Transmembrane protein 63B (TMEM63B), Sus scrofa

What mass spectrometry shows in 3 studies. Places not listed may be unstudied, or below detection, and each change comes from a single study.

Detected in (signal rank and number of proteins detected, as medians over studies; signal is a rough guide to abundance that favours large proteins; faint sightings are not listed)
anterior pituitary cells: #2500 of 6400 (1 study)
pancreatic ductal organoids: #3800 of 8300 (1 study)
endometrium: #3100 of 5100 (1 study)